== MSH4 – MutS protein homolog 4 in Homo sapiens ==

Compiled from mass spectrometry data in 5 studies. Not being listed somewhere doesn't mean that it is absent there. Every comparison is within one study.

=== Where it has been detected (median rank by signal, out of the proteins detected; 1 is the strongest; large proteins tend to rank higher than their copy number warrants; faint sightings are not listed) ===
SiHa cells; no. 770 of 1400 (1 study)
lymphoma cell lines; no. 4100 of 9100 (1 study)
MIA PaCa-2 cells; no. 4700 of 8600 (1 study)
U2OS cells; no. 4300 of 6700 (1 study)
ovarian tumor; no. 6000 of 8900 (1 study)